Title: Methylhexadecanoic acid

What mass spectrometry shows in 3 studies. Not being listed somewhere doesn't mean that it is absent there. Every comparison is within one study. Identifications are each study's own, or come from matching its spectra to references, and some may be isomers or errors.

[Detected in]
  blood serum (Homo sapiens) [2 studies]
  cultured cells (Staphylococcus aureus) [1 study]

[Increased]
  serum of male student race walkers | immediately after race walking vs before exercise | 1.7× (n=19)

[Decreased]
  cells of Staphylococcus aureus hVISA strain MM66 | VISA mutant 2 vs parent strain MM66 | 2.4× (n=3)
  cells of Staphylococcus aureus hVISA strain MM66 | VISA mutant 3 vs parent strain MM66 | 2.1× (n=3)